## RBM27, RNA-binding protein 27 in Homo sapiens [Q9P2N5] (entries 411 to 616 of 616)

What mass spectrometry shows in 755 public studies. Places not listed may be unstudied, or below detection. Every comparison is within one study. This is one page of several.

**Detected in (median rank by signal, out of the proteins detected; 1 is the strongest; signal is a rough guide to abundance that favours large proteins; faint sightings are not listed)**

- KM12 cells  rank 3100 of 5500 (2 studies, 2200 to 4000)
- enteroids  rank 3400 of 6300 (1 study)
- T-REx-293 cells  rank 3600 of 7100 (2 studies, 3500 to 3600)
- liver spheroids  rank 3300 of 5900 (1 study)
- lung endothelial cells  rank 3900 of 8500 (1 study)
- liver metastasis  rank 3600 of 7000 (1 study)
- trophoblast stem cells  rank 3100 of 5200 (2 studies, 2200 to 4000)
- LPS141 cells  rank 3500 of 6600 (1 study)
- bronchial epithelial cells  rank 3200 of 5500 (1 study)
- iPSC-derived microglia  rank 3500 of 6700 (2 studies, 2600 to 4400)
- SK-N-BE(2)-C cells  rank 3000 of 4700 (1 study)
- pancreas  rank 3400 of 6300 (2 studies, 3200 to 3700)
- neutrophils  rank 3100 of 5000 (1 study)
- liver endothelial cells  rank 4000 of 8400 (1 study)
- dermal lymphatic endothelial cells  rank 3000 of 4600 (1 study)
- synovial membrane  rank 3600 of 7000 (1 study)
- cardiac endothelial cells  rank 4000 of 8400 (1 study)
- DKFZ-BT40 cells  rank 3300 of 5600 (1 study)
- RCC4 cells  rank 3500 of 6300 (1 study)
- KURAMOCHI cells  rank 3200 of 5100 (1 study)
- brain organoids (Homo sapiens with Oropouche virus)  rank 3200 of 5200 (1 study)
- induced neurons  rank 3900 of 7600 (3 studies, 1600 to 4900)
- skin tumor  rank 3600 of 6500 (1 study)
- NB1 cells  rank 4100 of 8300 (2 studies, 3500 to 4700)
- blood outgrowth endothelial cells  rank 4100 of 8300 (1 study)
- Huh7 xenograft tumor (Homo sapiens with Mus musculus)  rank 3000 of 4400 (1 study)
- CD8+ CAR-T cells  rank 3600 of 6400 (1 study)
- pancreatic stellate cells  rank 2900 of 4200 (1 study)
- OECM-1 cells  rank 3700 of 6700 (1 study)
- SaOS-2 cells  rank 3300 of 5400 (2 studies, 2200 to 4400)
- iPSC-derived endothelial cells  rank 3700 of 6700 (1 study)
- transplanted colon organoids  rank 3800 of 6700 (1 study)
- bronchial epithelial cells (Homo sapiens with Severe acute respiratory syndrome coronavirus 2)  rank 3400 of 5400 (1 study)
- bronchial epithelial cells (Homo sapiens with Severe acute respiratory syndrome-related coronavirus)  rank 3400 of 5400 (1 study)
- iPSC-derived astrocytes (Homo sapiens with JC polyomavirus)  rank 4000 of 7600 (1 study)
- bone marrow mesenchymal stromal cells  rank 3600 of 5800 (1 study)
- head and neck squamous cell carcinoma tumor  rank 4500 of 9200 (1 study)
- organotypic epidermis  rank 3900 of 6700 (1 study)
- LNCaP cells  rank 3800 of 6400 (4 studies, 1900 to 4300)
- DKFZ-BT66 cells  rank 3600 of 5700 (1 study)
- Ishikawa cells  rank 3900 of 6800 (1 study)
- stem cell-derived islets  rank 3300 of 4700 (1 study)
- NCI-H292 cells  rank 3700 of 6000 (1 study)
- pancreatic islets  rank 3500 of 5200 (2 studies, 2400 to 4600)
- pancreatic stroma  rank 3600 of 5300 (1 study)
- pancreatic tumor  rank 4300 of 7600 (1 study)
- esophagus  rank 3800 of 5900 (2 studies, 3600 to 4000)
- patient-derived tumoroids  rank 4000 of 6600 (1 study)
- synovial fibroblasts  rank 3900 of 6000 (1 study)
- germinal vesicle oocytes  rank 3900 of 6000 (1 study)
- iPSC-derived macrophages  rank 4800 of 9100 (1 study)
- kidney tubulointerstitium  rank 4200 of 6800 (1 study)
- colorectal tumor  rank 5100 of 10000 (1 study)
- induced hepatocytes  rank 3900 of 5900 (1 study)
- KM12C cells  rank 4200 of 6800 (1 study)
- articular chondrocytes  rank 4300 of 7200 (1 study)
- KM12SM cells  rank 4200 of 6700 (1 study)
- 2-cell embryo  rank 4000 of 6100 (1 study)
- choroid plexus organoids  rank 4100 of 6300 (1 study)
- proximal tubular epithelial cells  rank 4100 of 6400 (1 study)
- valve interstitial cells  rank 4600 of 7600 (1 study)
- jejunal enteroids  rank 4300 of 6700 (1 study)
- IMR-90 cells  rank 4600 of 7500 (1 study)
- cholangiocytes  rank 4600 of 7500 (1 study)
- colon goblet cells  rank 4400 of 6800 (1 study)
- microglia  rank 4800 of 7200 (1 study)
- iPSC-derived dopaminergic neurons  rank 5300 of 8800 (1 study)
- placenta barrier model  rank 4800 of 7000 (1 study)

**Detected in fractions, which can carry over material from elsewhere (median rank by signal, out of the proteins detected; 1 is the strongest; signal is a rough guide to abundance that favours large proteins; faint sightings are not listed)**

- REH cells, nucleus  rank 300 of 1400 (1 study)
- Jurkat cells, nucleus  rank 390 of 1900 (1 study)
- Huh7 cells, nucleus  rank 630 of 4200 (1 study)
- HEK293 cells, chromatin  rank 660 of 4500 (1 study)
- HL-60 cells, nucleus  rank 380 of 1300 (1 study)
- fibroblasts, nucleus (Homo sapiens with Murine respirovirus)  rank 870 of 6600 (1 study)
- BEAS-2B cells, nucleus  rank 650 of 3600 (1 study)
- fibroblasts, nucleus  rank 890 of 6600 (1 study)
- HD-MB03 cells, nucleus  rank 580 of 2200 (1 study)
- KBM-7 cells, chromatin  rank 740 of 3200 (1 study)
- HAP1 cells, nucleus  rank 680 of 2400 (1 study)
- naive pluripotent stem cells, chromatin  rank 1000 of 5600 (1 study)
- PC-3 cells, membranes  rank 970 of 4600 (1 study)
- HEK293F cells, nucleus  rank 1100 of 5100 (1 study)
- U2OS cells, nucleus  rank 850 of 3100 (1 study)
- HEK293 cells, nucleoplasm  rank 1000 of 4000 (1 study)
- K562 cells, NP-40-soluble fraction  rank 1400 of 5400 (1 study)
- MDA-MB-231 cells, nucleus  rank 1300 of 4600 (1 study)
- glioblastoma cells, mitochondria-associated membranes  rank 1700 of 7500 (1 study)
- HEK293T cells, microsomes  rank 1800 of 6400 (1 study)

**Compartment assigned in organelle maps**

- nucleus  U2OS cells, NCI-H1568 cells, NCI-H1975 cells, NCI-H2009 cells, NCI-H727 cells, Flp-In 293 cells, THP-1 cells, iNeurons, CFBE41o- cells
- nucleosol  HCC827 cells, MCF7 cells, NCI-H322 cells

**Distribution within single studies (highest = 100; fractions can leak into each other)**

- induced pluripotent stem cells 100, embryoid bodies 95, foreskin fibroblasts 51
- UT-7 cells 100, SIG-M5 cells 97, SKM-1 cells 94, HEL92.1.7 cells 94, down to HL-60 cells 39
- induced pluripotent stem cells 100, iPSC-derived endothelial cells 34, HUVEC 29
- HLE cells 100, HuH-1 cells 80, PH5CH hepatocytes 71, Hep3B cells 66, down to PLC/PRF/5 cells 44
- SW1990 cells 100, MIA PaCa-2 cells 77, Panc 10.05 cells 72, AsPC-1 cells 70, down to PANC-1 cells 39
- HLE cells 100, PH5CM-LTb1 cells 83, HuH-1 cells 80, PH5CH-LTm cells 77, down to PLC/PRF/5 cells 43
- fractions of HEK293T cells: whole 100, microsomes 76, REEP5-positive ER membrane vesicles 41

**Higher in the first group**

- 4 Gy ionizing radiation vs unirradiated, both control siRNA, in human A549 lung carcinoma cells: 2.9x (n=3)
- doxycycline-induced EWSR1-FLI1 knockdown vs untreated, in human A673 Ewing sarcoma cells with doxycycline-inducible EWSR1-FLI1 shRNA: 1.6x (n=3)
- SARS-CoV-2 infection vs mock, in primary human brain astrocytes cultured from healthy cortical tissue: 1.3x (n=3)
- HIV-1 and SARS-CoV-2 co-infection vs mock, in primary human brain astrocytes cultured from healthy cortical tissue: 1.5x (n=3)
- triple-negative breast tumor vs matched adjacent non-tumor tissue, in surgically resected breast tissue from patients with triple-negative breast cancer: 1.5x (n=9)
- neoplastic parenchyma vs histologically healthy acinar parenchyma, in microdissected parenchymal regions of pancreas from pancreatic ductal adenocarcinoma patients: 3.8x (n=9)
- invasive carcinoma vs FOXJ1-negative epithelium, in laser-microdissected epithelial cells from human fallopian tube lesions and high-grade serous carcinoma: 1.7x (n=6)
- 25 µM mitragynine (24 h) vs DMSO vehicle, in human HT-29 colorectal adenocarcinoma cells: 1.5x (n=5)
- iPSC 201B7 vs parental dermal fibroblasts, in human induced pluripotent stem cells 201B7 vs human dermal fibroblasts HDF1388 in culture: 2.5x (n=3)
- hepatocellular carcinoma tumor vs adjacent non-tumor tissue, in liver tissue from patients with hepatocellular carcinoma: 2.8x (n=124)
- large cell neuroendocrine carcinoma vs adenocarcinoma, in early-stage non-small cell lung cancer tumours: 1.3x (n=10)
- doxycycline-induced expanded PABPN1 (Ala16) vs vehicle, in soluble nuclear fraction of human MB135 myoblasts with inducible PABPN1 Ala16: 2.1x (n=3)
- oxaliplatin vs untreated, both with OGT knockdown, in human SW620 colorectal cancer cells: 12x (n=3)
- Pladienolide B (1.5 nM, 48 h) vs untreated, in human SW620 colorectal adenocarcinoma cells: 1.4x (n=3)
- 20 nm ammonium gold nanoparticles (15 µg/mL, 24 h) vs untreated, in undifferentiated human THP-1 monocytic cells: 1.9x (n=3)

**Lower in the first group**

- PeS-9 (4 µM, 48 h) vs DMSO vehicle, in human 22Rv1 prostate cancer cells: 1.8x (n=3)
- 22Rv1 prostate cancer cells vs benign RWPE-1 cells, both in MEM, in human 22Rv1 prostate cancer cells vs human RWPE-1 benign prostate epithelial cells: 1.5x (n=3)
- prototypic OROV BeAn infection vs mock, in brain organoids derived from human induced pluripotent stem cells: 1.8x (n=3)
- day 43 vs day 0 of differentiation, in human cerebral organoids derived from stem cells: 1.5x (n=4)
- day 120 vs day 0 of differentiation, in human cerebral organoids derived from stem cells: 1.7x (n=4)
- cortical organoids (IDMA medium) vs undifferentiated iPSCs, in 10-week cortical organoids differentiated from human induced pluripotent stem cells vs human induced pluripotent stem cells (UCLiOO017-A-1 line): 36x (n=3)
- cortical organoids (BrainPhys medium) vs undifferentiated iPSCs, in 10-week cortical organoids differentiated from human induced pluripotent stem cells vs human induced pluripotent stem cells (UCLiOO017-A-1 line): 50x (n=3)
- conversion into adipocyte-like cells vs non-converted fibroblasts, in normal human dermal fibroblasts cultured in vitro: 38x (n=6)
- 90 days of differentiation vs undifferentiated stem cells, in human neocortex-derived neuroepithelial stem cell cultures: 1.9x (n=3)
- 120 days of differentiation vs undifferentiated stem cells, in human neocortex-derived neuroepithelial stem cell cultures: 1.6x (n=2)
- TGFB1 (10 ng/mL, 48 h) vs untreated, in human HCCLM3 hepatocellular carcinoma cells: 3.7x (n=3)
- AIFM1 knockout vs wild type, in AIFM1 complex size-exclusion fractions (100-200 kDa) of lysates from human HEK293T cells: quantified only in Wild type (n=4)
- MG132 vs DMSO in cysteine-free medium, in human HEK293T cells: 1.6x (n=4)
- Torin2 (24 h) vs DMSO, in human HMC3 microglial cells: 1.7x (n=3)
- ionizing radiation-induced senescence vs proliferating cells, in human hTERT RPE-1 retinal pigment epithelial cells: 1.6x (n=4)
- induced hepatocytes vs iPSCs, both control, in induced hepatocytes differentiated from human iPSCs in culture vs human induced pluripotent stem cells: 1.8x (n=5)
- Ngn2-induced neurons (18 days) vs hiPSCs, in human hiPSC-derived Ngn2-induced neurons vs human hiPSCs: 4.9x (n=2)
- day 2 vs day 0 of neuronal differentiation, in H9 human embryonic stem cells differentiating into induced neurons by NGN2 induction: 1.3x (n=2)
- day 4 vs day 0 of neuronal differentiation, in H9 human embryonic stem cells differentiating into induced neurons by NGN2 induction: 1.4x (n=2)
- day 6 vs day 0 of neuronal differentiation, in H9 human embryonic stem cells differentiating into induced neurons by NGN2 induction: 1.6x (n=2)
- day 8 vs day 0 of neuronal differentiation, in H9 human embryonic stem cells differentiating into induced neurons by NGN2 induction: 1.9x (n=2); this study has 2 more such comparisons
- day 40 neurons vs undifferentiated iPSCs, in human iPSC-derived NGN2-induced glial-free excitatory neurons (igNeurons) differentiated from iPSCs: quantified only in iPSC day 0 (n=3)
- day 7 of neuronal induction vs undifferentiated iPSCs, in human iPSC-derived cells carrying doxycycline-inducible NGN2, cultured feeder-free: 2.6x (n=3)
- day 14 of neuronal induction vs undifferentiated iPSCs, in human iPSC-derived cells carrying doxycycline-inducible NGN2, cultured feeder-free: 3.6x (n=3)
- iPSC-derived endothelial cells (day 21) vs undifferentiated iPSCs, in human iPSC-derived endothelial cells vs human induced pluripotent stem cells: 2.5x (n=3)
- day 17 of differentiation vs day 0, in human induced pluripotent stem cells differentiated into keratinocytes in culture: 1.7x (n=5)
- day 7 of neuronal differentiation vs undifferentiated iPSCs, in human KOLF2.1J iPSCs differentiated into neurons in culture: 2.4x (n=5)
- day 10 of neuronal differentiation vs undifferentiated iPSCs, in human KOLF2.1J iPSCs differentiated into neurons in culture: 3.7x (n=5)
- day 14 of neuronal differentiation vs undifferentiated iPSCs, in human KOLF2.1J iPSCs differentiated into neurons in culture: 5x (n=5)
- day 21 of neuronal differentiation vs undifferentiated iPSCs, in human KOLF2.1J iPSCs differentiated into neurons in culture: 6x (n=5)
- day 28 of neuronal differentiation vs undifferentiated iPSCs, in human KOLF2.1J iPSCs differentiated into neurons in culture: 5.8x (n=5)
- day 5 vs day 0 of doxycycline-induced NGN3 differentiation, in human NGN3-inducible iPSC-derived neurons (NGN3m line) differentiated in culture: 1.8x (n=3)
- day 21 of differentiation vs day 0 iPSCs, in human Ff-I01 iPSCs differentiated into hepatocyte-like cells in 2D culture: 1.5x (n=3)
- ATP6V1E1 knockdown vs non-targeting control, in lysosomes isolated by Lyso-IP from human K562 CRISPRi cells (total lysosomal extract): 1.6x (n=3)
- LNCaP prostate cancer cells vs benign RWPE-1 cells, both in MEM, in human LNCaP prostate cancer cells vs human RWPE-1 benign prostate epithelial cells: 2.1x (n=3)
- M1 macrophages vs monocytes, in monocyte-derived myeloid cells from healthy human blood donors vs monocytes from healthy human blood donors: 2.7x (n=3)
- long-term estrogen deprivation vs parental regular medium, in human MCF7 breast cancer cells: 1.7x (n=3)
- palbociclib (7 days) vs DMSO, in serum-containing medium, in human MDA-MB-231 breast cancer cells: 2.1x (n=2)
- palbociclib (7 days) vs DMSO, serum-free medium for the last 24 h, in human MDA-MB-231 breast cancer cells: 2x (n=3)
- PC3 prostate cancer cells vs benign RWPE-1 cells, both in MEM, in human PC3 prostate cancer cells vs human RWPE-1 benign prostate epithelial cells: 1.6x (n=3)
- day 3 vs day 0 of neuronal induction, 2D culture, in human ReNcell neural stem cells differentiated into neurons: 1.4x (n=2)
- day 8 vs day 0 of neuronal induction, 2D culture, in human ReNcell neural stem cells differentiated into neurons: 2x (n=2)
- day 18 vs day 0 of neuronal induction, 2D culture, in human ReNcell neural stem cells differentiated into neurons: 2.3x (n=2)
- day 3 vs day 0 of neuronal induction, 3D culture, in human ReNcell neural stem cells differentiated into neurons: 1.4x (n=2); this study has 2 more such comparisons
- synovial sarcoma vs undifferentiated pleomorphic sarcoma, in formalin-fixed paraffin-embedded soft tissue sarcoma tumours from patients: 1.6x (n=8)
- day 90 vs day 60, in intact dorsal forebrain-enriched telencephalic organoids grown from human H9 embryonic stem cells: 1.4x (n=3)
- aging vs control, in human WI-38 fibroblast cells: 1.9x

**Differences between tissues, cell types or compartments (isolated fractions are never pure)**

- cancer-associated fibroblasts vs cancer cell lines, in Homo sapiens: 2.1x lower (n=3)
- nucleus vs cytosol, resting cells, in Homo sapiens CD4+ T cells: 3.7x higher (n=3)
- FOXJ1-positive vs FOXJ1-negative epithelium, in laser-microdissected epithelial cells from human fallopian tube lesions and high-grade serous carcinoma: 1.6x higher (n=25)
- fibroblasts vs iPSCs, in Homo sapiens: 2x lower (n=3)
- foreskin fibroblasts vs HS980 embryonic stem cells, in Homo sapiens: 1.4x lower (n=3)
- HCT116 vs HCT15 cells, both with BSA vehicle, in Homo sapiens: 1.7x lower (n=6)
- nuclear fraction vs cytoplasmic fraction, in Homo sapiens HEK293F cells: 23x higher (n=4)
- microsomes vs cell lysate, in human HEK293T cells expressing cleavable epitope-tagged REEP5: 1.3x lower (n=3)
- microsomes vs cell lysate, in human HEK293T cells expressing cleavable epitope-tagged SEC61b: 1.5x lower (n=3)
- HUVECs vs iPSCs, in Homo sapiens: 3.4x lower (n=3)
- KURAMOCHI vs CAOV3 cells, in Homo sapiens: 1.5x lower (n=6)
- blood vessels vs alveoli, in laser-microdissected formalin-fixed paraffin-embedded lung sections from people with idiopathic pulmonary fibrosis: 4.4x higher (n=3)
- nucleus vs whole cell input, in human neural stem cells: 1.5x higher (n=4)
- nucleus vs cytosol, in human neural stem cells: 1.5x higher (n=4)
- RKO cells vs iPSCs, in Homo sapiens: 1.5x lower (n=3)

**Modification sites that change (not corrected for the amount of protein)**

- S1020 phosphorylation (Q9P2N5): 30 min anti-IgM stimulation vs unstimulated, both with DMSO solvent, in human BL-2 Burkitt lymphoma cells: 1.6x higher (n=2)
- S120 phosphorylation (Q9P2N5): okadaic acid vs untreated, in human retinal pigment epithelial cells: 1.4x lower (n=3)
- S128 phosphorylation (Q9P2N5): activation for 6 h vs unstimulated, in human Jurkat T cells: 2.1x higher (n=3)
- S128 phosphorylation (Q9P2N5): activation for 18 h vs unstimulated, in human Jurkat T cells: 21x lower (n=3)
- S566 phosphorylation (Q9P2N5): 10% serum (10 min) vs untreated, in human cardiac myocytes (HCM) in culture: 22x higher (n=4)
- S566 phosphorylation (Q9P2N5): 10% serum (10 min) vs untreated, in human HaCaT cells: 17x higher (n=4)
- S566 phosphorylation (Q9P2N5): 10% serum (10 min) vs untreated, in human ML-1 cells: 1.9x higher (n=4)
- S769 phosphorylation (Q9P2N5): 10% serum (10 min) vs untreated, in human HaCaT cells: 3.5x higher (n=4)
- S914 phosphorylation (Q9P2N5): 10% serum (10 min) vs untreated, in human BT-474 cells: 30x higher (n=4)
- S914 phosphorylation (Q9P2N5): 10% serum (10 min) vs untreated, in human DLD-1 cells: 3.3x higher (n=4)
- S914 phosphorylation (Q9P2N5): LB-100 (4 µM, 12 h) vs untreated, in human SW-480 colorectal adenocarcinoma cells: 4.7x higher (n=4)
- T447 phosphorylation (Q9P2N5): 10% serum (10 min) vs untreated, in human cardiac myocytes (HCM) in culture: 1.7x higher (n=4)
- T447 phosphorylation (Q9P2N5): 10% serum (10 min) vs untreated, in human DLD-1 cells: 1.5x higher (n=4)
- T447 phosphorylation (Q9P2N5): copanlisib plus subasumstat (24 h) vs vehicle control (24 h), in human pancreatic ductal adenocarcinoma cells: 2.5x higher (n=3)
- T447 phosphorylation (Q9P2N5): DYRK1B-SFB overexpression (doxycycline, 36 h) vs DYRK1B control line, in human RPE1 epithelial cells: 2.9x higher (n=2)
- T447 phosphorylation (Q9P2N5): DYRK1A(WT)-SFB overexpression vs parental, in human RPE-1 retinal pigment epithelial cells: 2.4x higher (n=4)
- T447 phosphorylation (Q9P2N5): kinase-dead DYRK1A(K188R)-SFB vs wild-type DYRK1A-SFB overexpression, in human RPE-1 retinal pigment epithelial cells: 2.3x lower (n=4)
- T447 phosphorylation (Q9P2N5): SCF (8 min) vs untreated, in human skin-derived mast cells cultured from skin: 1.7x higher (n=3)
- T447 phosphorylation (Q9P2N5): SCF (8 min) vs untreated, in human skin-derived mast cells cultured from foreskin tissue: 1.7x higher (n=3)
- T447 phosphorylation (Q9P2N5): LB-100 (4 µM, 12 h) vs untreated, in human SW-480 colorectal adenocarcinoma cells: 1.9x higher (n=4)
- T796 phosphorylation (Q9P2N5): 30 min anti-IgM stimulation vs unstimulated, both with DMSO solvent, in human BL-2 Burkitt lymphoma cells: 2.4x lower (n=2)
- T888 phosphorylation (Q9P2N5): 30 min anti-IgM stimulation vs unstimulated, both with DMSO solvent, in human BL-2 Burkitt lymphoma cells: 2x lower (n=2)
- T888 phosphorylation (Q9P2N5): MRTX1257 (24 h) vs DMSO, in human NCI-H358 lung cancer cells: 2.1x lower (n=4)
- T888 phosphorylation (Q9P2N5): MRTX1257 (24 h) vs DMSO, in human MIA PaCa-2 pancreatic cancer cells: 2.1x lower (n=4)
- T888 phosphorylation (Q9P2N5): vvDD-IL2 vaccinia virus infection vs mock, in human PANC-1 pancreatic carcinoma cells: 2.4x lower (n=4)
- T888 phosphorylation (Q9P2N5): DYRK1A(WT)-SFB overexpression vs parental, in human RPE-1 retinal pigment epithelial cells: 2.8x lower (n=4)
- T888 phosphorylation (Q9P2N5): kinase-dead DYRK1A(K188R)-SFB vs wild-type DYRK1A-SFB overexpression, in human RPE-1 retinal pigment epithelial cells: 3x higher (n=4)
- T888 phosphorylation (Q9P2N5): 4 days vs 0 min of differentiation, in human pluripotent stem cells differentiating into cerebral organoids: 1.4x lower (n=4)
- T888 phosphorylation (Q9P2N5): 8 days vs 0 min of differentiation, in human pluripotent stem cells differentiating into cerebral organoids: 1.6x lower (n=4)
- T888 phosphorylation (Q9P2N5): MRTX1257 (72 h) vs DMSO, in human SW837 colorectal cancer cells: 1.5x lower (n=4)
- Y789 phosphotyrosine (Q9P2N5): pirtobrutinib vs DMSO in wild-type BTK cells, in human TMD8 lymphoma cells expressing BTK: 2.2x lower (n=2)
- Y789 phosphotyrosine (Q9P2N5): pirtobrutinib vs DMSO in BTK L528W cells, in human TMD8 lymphoma cells expressing BTK: 2.4x lower (n=3)